**Arabidopsis thaliana CFM9 CRM-domain containing factor CFM9, mitochondrial**

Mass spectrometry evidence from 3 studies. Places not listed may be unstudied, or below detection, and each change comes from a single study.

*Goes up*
- leaves of mature rosette of Arabidopsis thaliana | ciaf1-1 mutant vs wild type Col-0 | 1.4x (n=2)

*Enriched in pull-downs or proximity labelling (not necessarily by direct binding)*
- anti-HA pull-downs from mitochondria purified from Arabidopsis thaliana | mtIF3-HA pull-down vs wild-type control pull-down | 11x (n=2)

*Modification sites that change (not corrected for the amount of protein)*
- S283 phosphorylation (Q9LT57): Arabidopsis thaliana suspension cell cultures | phosphite vs phosphate-starved | 6.7x higher (n=3)
- S360 and/or S371 phosphorylation (Q9LT57): Arabidopsis thaliana suspension cell cultures | phosphate vs phosphite | 7x lower (n=3)